# LAMB2 – Uncharacterized protein in Cavia porcellus

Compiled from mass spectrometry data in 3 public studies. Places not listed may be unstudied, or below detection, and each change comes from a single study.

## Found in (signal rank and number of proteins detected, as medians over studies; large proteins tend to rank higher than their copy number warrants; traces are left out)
  sclera — rank 230 of 6100 (1 study)
  choroid — rank 730 of 6700 (1 study)
  cochlea — rank 680 of 1300 (1 study)
  retina — rank 4200 of 6600 (1 study)

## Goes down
  aortic constriction plus isoproterenol heart failure vs sham control, in left ventricle free wall of guinea pig hearts: 1.4x (n=4)